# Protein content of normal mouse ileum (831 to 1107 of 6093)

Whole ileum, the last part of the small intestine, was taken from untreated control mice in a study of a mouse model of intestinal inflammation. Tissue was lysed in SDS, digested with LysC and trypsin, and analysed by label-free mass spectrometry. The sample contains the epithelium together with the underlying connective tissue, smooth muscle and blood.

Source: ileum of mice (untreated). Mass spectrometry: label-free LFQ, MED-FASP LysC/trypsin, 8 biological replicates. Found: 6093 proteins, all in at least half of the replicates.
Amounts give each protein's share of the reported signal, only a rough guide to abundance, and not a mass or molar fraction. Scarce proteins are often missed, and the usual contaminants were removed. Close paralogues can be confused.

Syncrip (Heterogeneous nuclear ribonucleoprotein Q) [Q7TMK9]: 0.022%; Casp1 (Caspase-1) [P29452]: 0.022%; Cryl1 (Lambda-crystallin homolog) [Q99KP3]: 0.022%; Samm50 (Sorting and assembly machinery component 50 homolog) [Q8BGH2]: 0.022%; Actr1a (Alpha-centractin) [P61164]: 0.022%; Slc51a (Organic solute transporter subunit alpha) [Q8R000]: 0.022%; Septin11 (Septin-11) [Q8C1B7]: 0.022%; Ndufs2 (NADH dehydrogenase [ubiquinone] iron-sulfur protein 2, mitochondrial) [Q91WD5]: 0.022%; Srsf7 (Serine/arginine-rich splicing factor 7) [Q8BL97]: 0.022%; Add1 (Alpha-adducin) [Q9QYC0]: 0.022%; Srrt (Serrate RNA effector molecule homolog) [Q99MR6]: 0.022%; Ush1c (Harmonin) [Q9ES64]: 0.022%; Nop56 (Nucleolar protein 56) [Q9D6Z1]: 0.022%.
Nid2 (Nidogen-2) [O88322]: 0.022%; Kctd12 (BTB/POZ domain-containing protein KCTD12) [Q6WVG3]: 0.022%; Copg2 (Coatomer subunit gamma-2) [Q9QXK3]: 0.022%; Rps27l (Small ribosomal subunit protein eS27-like) [Q6ZWY3]: 0.022%; Lars1 (Leucine--tRNA ligase, cytoplasmic) [Q8BMJ2]: 0.022%; Slc3a1 (Amino acid transporter heavy chain SLC3A1) [Q91WV7]: 0.022%; Atp5me (ATP synthase F(0) complex subunit e, mitochondrial) [Q06185]: 0.022%; Tpt1 (Translationally-controlled tumor protein) [P63028]: 0.022%; Pkp2 (Plakophilin-2) [Q9CQ73]: 0.022%; Hectd3 (E3 ubiquitin-protein ligase HECTD3) [Q3U487]: 0.022%; Hint1 (Adenosine 5'-monophosphoramidase HINT1) [P70349]: 0.022%; Ruvbl2 (RuvB-like 2) [Q9WTM5]: 0.022%; Aprt (Adenine phosphoribosyltransferase) [P08030]: 0.022%.
Itga6 (Integrin alpha-6) [Q61739]: 0.022%; Vwa5a (von Willebrand factor A domain-containing protein 5A) [Q99KC8]: 0.022%; Faf2 (FAS-associated factor 2) [Q3TDN2]: 0.021%; Cast (Calpastatin) [P51125]: 0.021%; Hexb (Beta-hexosaminidase subunit beta) [P20060]: 0.021%; Defa38 (CRS1C-2) [Q5ERJ0]: 0.021%; Epx (Eosinophil peroxidase) [P49290]: 0.021%; Cyp4f14 (Leukotriene-B4 omega-hydroxylase 3) [Q9EP75]: 0.021%; Eif3d (Eukaryotic translation initiation factor 3 subunit D) [O70194]: 0.021%; Tpp2 (Tripeptidyl-peptidase 2) [Q64514]: 0.021%; Coro2a (Coronin-2A) [Q8C0P5]: 0.021%; Psmb3 (Proteasome subunit beta type-3) [Q9R1P1]: 0.021%; Nid1 (Nidogen-1) [P10493]: 0.021%.
Cavin2 (Caveolae-associated protein 2) [Q63918]: 0.021%; Cstb (Cystatin-B) [Q62426]: 0.021%; Ace2 (Angiotensin-converting enzyme 2) [Q8R0I0]: 0.021%; Ptbp3 (Polypyrimidine tract-binding protein 3) [Q8BHD7]: 0.021%; Papss2 (Bifunctional 3'-phosphoadenosine 5'-phosphosulfate synthase 2) [O88428]: 0.021%; Sult1d1 (Sulfotransferase 1 family member D1) [Q3UZZ6]: 0.021%; Ckap4 (Cytoskeleton-associated protein 4) [Q8BMK4]: 0.021%; Myo5b (Unconventional myosin-Vb) [P21271]: 0.021%; Nadk2 (NAD kinase 2, mitochondrial) [Q8C5H8]: 0.021%; Ctsa (Lysosomal protective protein) [P16675]: 0.021%; Top1 (DNA topoisomerase 1) [Q04750]: 0.021%; Gpx2 (Glutathione peroxidase 2) [Q9JHC0]: 0.021%; Ssr1 (Translocon-associated protein subunit alpha) [Q9CY50]: 0.021%.
Nckap1 (Nck-associated protein 1) [P28660]: 0.021%; Anxa7 (Annexin A7) [Q07076]: 0.021%; Lrrc47 (Leucine-rich repeat-containing protein 47) [Q505F5]: 0.021%; Mcm2 (DNA replication licensing factor MCM2) [P97310]: 0.021%; Map4 (Microtubule-associated protein 4) [P27546]: 0.021%; Psmc3 (26S proteasome regulatory subunit 6A) [O88685]: 0.021%; Gmppa (Mannose-1-phosphate guanylyltransferase regulatory subunit alpha) [Q922H4]: 0.021%; Ehd4 (EH domain-containing protein 4) [Q9EQP2]: 0.021%; Caprin1 (Caprin-1) [Q60865]: 0.02%; Atp5if1 (ATPase inhibitor, mitochondrial) [O35143]: 0.02%; Heph (Hephaestin) [Q9Z0Z4]: 0.02%; Muc13 (Mucin-13) [P19467]: 0.02%; Galnt7 (N-acetylgalactosaminyltransferase 7) [Q80VA0]: 0.02%.
S100a10 (Protein S100-A10) [P08207]: 0.02%; Psmc4 (26S proteasome regulatory subunit 6B) [P54775]: 0.02%; H2-Aa (H-2 class II histocompatibility antigen, A-B alpha chain) [P14434]: 0.02%; Clint1 (Clathrin interactor 1) [Q99KN9]: 0.02%; Supt16h (FACT complex subunit SPT16) [Q920B9]: 0.02%; Lum (Lumican) [P51885]: 0.02%; Defa5 (Alpha-defensin 5) [P28312]: 0.02%; Ubqln1 (Ubiquilin-1) [Q8R317]: 0.02%; Eif2s2 (Eukaryotic translation initiation factor 2 subunit 2) [Q99L45]: 0.02%; Tjp3 (Tight junction protein ZO-3) [Q9QXY1]: 0.02%; Calu (Calumenin) [O35887]: 0.02%; Gars1 (Glycine--tRNA ligase) [Q9CZD3]: 0.02%; Mcm5 (DNA replication licensing factor MCM5) [P49718]: 0.02%.
Bak1 (Bcl-2 homologous antagonist/killer) [O08734]: 0.02%; Top2b (DNA topoisomerase 2-beta) [Q64511]: 0.02%; Cltb (Clathrin light chain B) [Q6IRU5]: 0.02%; Slc25a10 (Mitochondrial dicarboxylate carrier) [Q9QZD8]: 0.02%; Akr7a2 (Aflatoxin B1 aldehyde reductase member 2) [Q8CG76]: 0.02%; Mapre1 (Microtubule-associated protein RP/EB family member 1) [Q61166]: 0.02%; Emc1 (ER membrane protein complex subunit 1) [Q8C7X2]: 0.02%; Decr1 (2,4-dienoyl-CoA reductase [(3E)-enoyl-CoA-producing], mitochondrial) [Q9CQ62]: 0.019%; Ruvbl1 (RuvB-like 1) [P60122]: 0.019%; Ctbp2 (C-terminal-binding protein 2) [P56546]: 0.019%; Bag6 (Large proline-rich protein BAG6) [Q9Z1R2]: 0.019%; Lgals1 (Galectin-1) [P16045]: 0.019%; Tfg (TFG protein) [Q9Z1A1]: 0.019%.
Dctn2 (Dynactin subunit 2) [Q99KJ8]: 0.019%; Rbm39 (RNA-binding protein 39) [Q8VH51]: 0.019%; Arf5 (ADP-ribosylation factor 5) [P84084]: 0.019%; Psmd6 (26S proteasome non-ATPase regulatory subunit 6) [Q99JI4]: 0.019%; Ndufa10 (NADH dehydrogenase [ubiquinone] 1 alpha subcomplex subunit 10, mitochondrial) [Q99LC3]: 0.019%; Ncln (BOS complex subunit NCLN) [Q8VCM8]: 0.019%; Ola1 (Obg-like ATPase 1) [Q9CZ30]: 0.019%; Prxl2b (Prostamide/prostaglandin F synthase) [Q9DB60]: 0.019%; Magt1 (Dolichyl-diphosphooligosaccharide--protein glycosyltransferase subunit MAGT1) [Q9CQY5]: 0.019%; Tapbp (Tapasin) [Q9R233]: 0.019%; Pmm2 (Phosphomannomutase 2) [Q9Z2M7]: 0.019%; Alad (Delta-aminolevulinic acid dehydratase) [P10518]: 0.019%; H2-K1 (H-2 class I histocompatibility antigen, K-B alpha chain) [P01901]: 0.019%.
Cnbp (CCHC-type zinc finger nucleic acid binding protein) [P53996]: 0.019%; Cluh (Clustered mitochondria protein homolog) [Q5SW19]: 0.019%; Glo1 (Lactoylglutathione lyase) [Q9CPU0]: 0.019%; Rcc2 (Protein RCC2) [Q8BK67]: 0.019%; Ndufs7 (NADH dehydrogenase [ubiquinone] iron-sulfur protein 7, mitochondrial) [Q9DC70]: 0.019%; Bzw1 (eIF5-mimic protein 2) [Q9CQC6]: 0.019%; Sf3b2 (Splicing factor 3B subunit 2) [Q3UJB0]: 0.019%; Naprt (Nicotinate phosphoribosyltransferase) [Q8CC86]: 0.019%; Ecpas (Proteasome adapter and scaffold protein ECM29) [Q6PDI5]: 0.019%; Gpx1 (Glutathione peroxidase 1) [P11352]: 0.019%; Tnpo1 (Transportin-1) [Q8BFY9]: 0.019%; Dbi (Acyl-CoA-binding protein) [P31786]: 0.018%; Lman2 (Vesicular integral-membrane protein VIP36) [Q9DBH5]: 0.018%.
Chmp4b (Charged multivesicular body protein 4b) [Q9D8B3]: 0.018%; Defa24/Defa11/Defa6 (Alpha-defensin 24) [Q5G865]: 0.018%; Ncstn (Nicastrin) [P57716]: 0.018%; Flnc (Filamin-C) [Q8VHX6]: 0.018%; Pebp1 (Phosphatidylethanolamine-binding protein 1) [P70296]: 0.018%; Capza2 (F-actin-capping protein subunit alpha-2) [P47754]: 0.018%; Adk (Adenosine kinase) [P55264]: 0.018%; Ranbp2 (E3 SUMO-protein ligase RanBP2) [Q9ERU9]: 0.018%; Eif3m (Eukaryotic translation initiation factor 3 subunit M) [Q99JX4]: 0.018%; Golgb1 (Golgin B1) [E9QAH1]: 0.018%; Slc25a12 (Electrogenic aspartate/glutamate antiporter SLC25A12, mitochondrial) [Q8BH59]: 0.018%; Cmas (N-acylneuraminate cytidylyltransferase) [Q99KK2]: 0.018%; Psmb2 (Proteasome subunit beta type-2) [Q9R1P3]: 0.018%.
Eml4 (Echinoderm microtubule-associated protein-like 4) [Q3UMY5]: 0.018%; Fkbp2 (Peptidyl-prolyl cis-trans isomerase FKBP2) [P45878]: 0.018%; Itpr3 (Inositol 1,4,5-trisphosphate-gated calcium channel ITPR3) [P70227]: 0.018%; Gng12 (Guanine nucleotide-binding protein G(I)/G(S)/G(O) subunit gamma-12) [Q9DAS9]: 0.018%; Ifi47 (GTP-binding protein) [Q61635]: 0.018%; Tsn (Translin) [Q62348]: 0.018%; Hspb1 (Heat shock protein beta-1) [P14602]: 0.018%; Ltbp4 (Latent-transforming growth factor beta-binding protein 4) [Q8K4G1]: 0.018%; Hmga1 (High mobility group protein HMG-I/HMG-Y) [P17095]: 0.018%; Pfas (Phosphoribosylformylglycinamidine synthase) [Q5SUR0]: 0.018%; Rpl38 (Large ribosomal subunit protein eL38) [Q9JJI8]: 0.018%; Pcbp2 (Poly(rC) binding protein 2) [A0A2R8VHP9]: 0.018%; Nup155 (Nuclear pore complex protein Nup155) [Q99P88]: 0.018%.
Reg3b (Regenerating islet-derived protein 3-beta) [P35230]: 0.018%; Acsf2 (Medium-chain acyl-CoA ligase ACSF2, mitochondrial) [Q8VCW8]: 0.018%; Ube2d3 (Ubiquitin-conjugating enzyme E2 D3) [P61079]: 0.018%; Ssrp1 (FACT complex subunit SSRP1) [Q08943]: 0.018%; Eif4b (Eukaryotic translation initiation factor 4B) [Q8BGD9]: 0.018%; Maob (Amine oxidase [flavin-containing] B) [Q8BW75]: 0.018%; Psmd12 (26S proteasome non-ATPase regulatory subunit 12) [Q9D8W5]: 0.018%; Spcs3 (Signal peptidase complex subunit 3) [Q6ZWQ7]: 0.018%; Farsb (Phenylalanine--tRNA ligase beta subunit) [Q9WUA2]: 0.018%; Sod2 (Superoxide dismutase [Mn], mitochondrial) [P09671]: 0.018%; Dync1i2 (Cytoplasmic dynein 1 intermediate chain 2) [O88487]: 0.018%; Ethe1 (Persulfide dioxygenase ETHE1, mitochondrial) [Q9DCM0]: 0.018%; Q91V76 (Ester hydrolase C11orf54 homolog): 0.018%.
Smc3 (Structural maintenance of chromosomes protein 3) [Q9CW03]: 0.018%; Gpd1l (Glycerol-3-phosphate dehydrogenase 1-like protein) [Q3ULJ0]: 0.018%; Impa1 (Inositol monophosphatase 1) [O55023]: 0.018%; Rab10 (Ras-related protein Rab-10) [P61027]: 0.018%; Tmed2 (Transmembrane emp24 domain-containing protein 2) [Q9R0Q3]: 0.017%; Ide (Insulin-degrading enzyme) [Q9JHR7]: 0.017%; Nsfl1c (NSFL1 cofactor p47) [Q9CZ44]: 0.017%; Banf1 (Barrier-to-autointegration factor) [O54962]: 0.017%; Man2a1 (Alpha-mannosidase 2) [P27046]: 0.017%; Pgm3 (Phosphoacetylglucosamine mutase) [Q9CYR6]: 0.017%; Isoc1 (Isochorismatase domain-containing protein 1) [Q91V64]: 0.017%; Fubp1 (Far upstream element-binding protein 1) [Q91WJ8]: 0.017%; Ddx6 (Probable ATP-dependent RNA helicase DDX6) [P54823]: 0.017%.
Alyref/Alyref2 (THO complex subunit 4) [O08583]: 0.017%; Cth (Cystathionine gamma-lyase) [Q8VCN5]: 0.017%; Apoe (Apolipoprotein E) [P08226]: 0.017%; Nmt1 (Glycylpeptide N-tetradecanoyltransferase 1) [O70310]: 0.017%; Parva (Alpha-parvin) [Q9EPC1]: 0.017%; Psmb9 (Proteasome subunit beta type-9) [P28076]: 0.017%; Shmt1 (Serine hydroxymethyltransferase, cytosolic) [P50431]: 0.017%; Parp14 (Protein mono-ADP-ribosyltransferase PARP14) [Q2EMV9]: 0.017%; Fbl (rRNA 2'-O-methyltransferase fibrillarin) [P35550]: 0.017%; Comt (Catechol O-methyltransferase) [O88587]: 0.017%; Gspt1 (Eukaryotic peptide chain release factor GTP-binding subunit ERF3A) [Q8R050]: 0.017%; Cd2ap (CD2-associated protein) [Q9JLQ0]: 0.017%; Bsg (Basigin) [P18572]: 0.017%.
Mif (Macrophage migration inhibitory factor) [P34884]: 0.017%; Pigr (Polymeric immunoglobulin receptor) [O70570]: 0.017%; Psmd7 (26S proteasome non-ATPase regulatory subunit 7) [P26516]: 0.017%; Septin9 (Septin-9) [Q80UG5]: 0.017%; Anp32b (Acidic leucine-rich nuclear phosphoprotein 32 family member B) [Q9EST5]: 0.017%; Prpf4 (U4/U6 small nuclear ribonucleoprotein Prp4) [Q9DAW6]: 0.017%; Tradd (Tumor necrosis factor receptor type 1-associated DEATH domain protein) [Q3U0V2]: 0.017%; Apex1 (DNA repair nuclease/redox regulator APEX1) [P28352]: 0.017%; Purb (Transcriptional regulator protein Pur-beta) [O35295]: 0.017%; Stat1 (Signal transducer and activator of transcription 1) [P42225]: 0.017%; Llgl2 (LLGL scribble cell polarity complex component 2) [Q3TJ91]: 0.017%; Sf3a1 (Splicing factor 3A subunit 1) [Q8K4Z5]: 0.017%; Vwa8 (von Willebrand factor A domain-containing protein 8) [Q8CC88]: 0.017%.
Snrpd1 (Small nuclear ribonucleoprotein Sm D1) [P62315]: 0.017%; Pdgfrb (Platelet-derived growth factor receptor beta) [P05622]: 0.017%; Cspg4 (Chondroitin sulfate proteoglycan 4) [Q8VHY0]: 0.017%; Cldn3 (Claudin-3) [Q9Z0G9]: 0.017%; Api5 (Apoptosis inhibitor 5) [O35841]: 0.017%; Map2k1 (Dual specificity mitogen-activated protein kinase kinase 1) [P31938]: 0.017%; Ca2 (Carbonic anhydrase 2) [P00920]: 0.017%; Cyb5b (Cytochrome b5 type B) [Q9CQX2]: 0.017%; Dnajb11 (DnaJ homolog subfamily B member 11) [Q99KV1]: 0.017%; Gnai3 (Guanine nucleotide-binding protein G(i) subunit alpha-3) [Q9DC51]: 0.017%; Ppp1r12a (Protein phosphatase 1 regulatory subunit 12A) [Q9DBR7]: 0.017%; Stt3b (Dolichyl-diphosphooligosaccharide--protein glycosyltransferase subunit STT3B) [Q3TDQ1]: 0.017%; Lmnb2 (Lamin-B2) [P21619]: 0.017%.
Tmpo (Lamina-associated polypeptide 2, isoforms alpha/zeta) [Q61033]: 0.017%; Gne (Bifunctional UDP-N-acetylglucosamine 2-epimerase/N-acetylmannosamine kinase) [Q91WG8]: 0.017%; Ndufb4 (NADH dehydrogenase [ubiquinone] 1 beta subcomplex subunit 4) [Q9CQC7]: 0.017%; Pcca (Propionyl-CoA carboxylase alpha chain, mitochondrial) [Q91ZA3]: 0.016%; Mpp1 (55 kDa erythrocyte membrane protein) [P70290]: 0.016%; Eps8l3 (Epidermal growth factor receptor kinase substrate 8-like protein 3) [Q91WL0]: 0.016%; Gsta1 (Glutathione S-transferase) [Q6P8Q0]: 0.016%; Mcm6 (DNA replication licensing factor MCM6) [P97311]: 0.016%; Mta2 (Metastasis-associated protein MTA2) [Q9R190]: 0.016%; Tjp2 (Tight junction protein 2) [Q9Z0U1]: 0.016%; Acad9 (Complex I assembly factor ACAD9, mitochondrial) [Q8JZN5]: 0.016%; Casp8 (Caspase-8) [O89110]: 0.016%; Ppid (Peptidyl-prolyl cis-trans isomerase D) [Q9CR16]: 0.016%.
Ddx46 (Probable ATP-dependent RNA helicase DDX46) [Q569Z5]: 0.016%; Cd38 (ADP-ribosyl cyclase/cyclic ADP-ribose hydrolase 1) [P56528]: 0.016%; Farsa (Phenylalanine--tRNA ligase alpha subunit) [Q8C0C7]: 0.016%; Rbm47 (RNA-binding protein 47) [Q91WT8]: 0.016%; Lpp (Lipoma-preferred partner homolog) [Q8BFW7]: 0.016%; Dbnl (Drebrin-like protein) [Q62418]: 0.016%; Ddx17 (Probable ATP-dependent RNA helicase DDX17) [Q501J6]: 0.016%; Tep1 (Telomerase protein component 1) [P97499]: 0.016%; Dynll1 (Dynein light chain 1, cytoplasmic) [P63168]: 0.016%; Scfd1 (Sec1 family domain-containing protein 1) [Q8BRF7]: 0.016%; Etfdh (Electron transfer flavoprotein-ubiquinone oxidoreductase, mitochondrial) [Q921G7]: 0.016%; Fermt2 (Fermitin family homolog 2) [Q8CIB5]: 0.016%; Surf4 (Surfeit locus protein 4) [Q64310]: 0.016%.
Ranbp1 (Ran-specific GTPase-activating protein) [P34022]: 0.016%; Hprt1 (Hypoxanthine-guanine phosphoribosyltransferase) [P00493]: 0.016%; Ces1f (Carboxylesterase 1F) [Q91WU0]: 0.016%; Sult2b1 (Sulfotransferase 2B1) [O35400]: 0.016%; Ilk (Scaffold protein ILK) [O55222]: 0.016%; Picalm (Phosphatidylinositol-binding clathrin assembly protein) [Q7M6Y3]: 0.016%; Ptges3 (Prostaglandin E synthase 3) [Q9R0Q7]: 0.016%; Septin2 (Septin-2) [P42208]: 0.016%; Dnaja1 (DnaJ homolog subfamily A member 1) [P63037]: 0.016%; Sec22b (Vesicle-trafficking protein SEC22b) [O08547]: 0.016%; Mki67 (Proliferation marker protein Ki-67) [E9PVX6]: 0.016%; Ndufa6 (NADH dehydrogenase [ubiquinone] 1 alpha subcomplex subunit 6) [Q9CQZ5]: 0.016%; Atp6v1b2 (V-type proton ATPase subunit B, brain isoform) [P62814]: 0.016%.
Abat (4-aminobutyrate aminotransferase, mitochondrial) [P61922]: 0.016%; Vdac3 (Non-selective voltage-gated ion channel VDAC3) [Q60931]: 0.016%; Entpd5 (Ectonucleoside triphosphate diphosphohydrolase 5) [Q9WUZ9]: 0.016%; Pigs (GPI-anchor transamidase component PIGS) [Q6PD26]: 0.016%; Gbf1 (Golgi-specific brefeldin A-resistance guanine nucleotide exchange factor 1) [Q6DFZ1]: 0.016%; Marcks (Myristoylated alanine-rich C-kinase substrate) [P26645]: 0.016%; Ilf2 (Interleukin enhancer-binding factor 2) [Q9CXY6]: 0.016%; Acad11 (Acyl-CoA dehydrogenase family member 11) [Q80XL6]: 0.016%; Dnajc13 (DnaJ heat shock protein family (Hsp40) member C13) [G3X922]: 0.015%; Ube2l3 (Ubiquitin-conjugating enzyme E2 L3) [P68037]: 0.015%; Snrpd2 (Small nuclear ribonucleoprotein Sm D2) [P62317]: 0.015%; Rpl36a (Large ribosomal subunit protein eL42) [P83882]: 0.015%; Ap2a1 (AP-2 complex subunit alpha-1) [P17426]: 0.015%.
Rmdn3 (Regulator of microtubule dynamics protein 3) [Q3UJU9]: 0.015%; Aspn (Asporin) [Q99MQ4]: 0.015%; Eif3g (Eukaryotic translation initiation factor 3 subunit G) [Q9Z1D1]: 0.015%; Smc1a (Structural maintenance of chromosomes protein 1A) [Q9CU62]: 0.015%; Hm13 (Signal peptide peptidase) [Q9D8V0]: 0.015%; Afg3l2 (Mitochondrial inner membrane m-AAA protease component AFG3L2) [Q8JZQ2]: 0.015%; Atl3 (Atlastin-3) [Q91YH5]: 0.015%; Mfsd10 (Major facilitator superfamily domain-containing protein 10) [Q9D2V8]: 0.015%; Srp72 (Signal recognition particle subunit SRP72) [F8VQC1]: 0.015%; Acss1 (Acetyl-coenzyme A synthetase 2-like, mitochondrial) [Q99NB1]: 0.015%; Mug1 (Murinoglobulin-1) [P28665]: 0.015%; Mcm3 (DNA replication licensing factor MCM3) [P25206]: 0.015%; Diaph1 (Protein diaphanous homolog 1) [O08808]: 0.015%.
Idh3g (Isocitrate dehydrogenase [NAD] subunit gamma 1, mitochondrial) [P70404]: 0.015%; Tra2b (Transformer-2 protein homolog beta) [P62996]: 0.015%; Rbbp7 (Histone-binding protein RBBP7) [Q60973]: 0.015%; Edc4 (Enhancer of mRNA-decapping protein 4) [Q3UJB9]: 0.015%.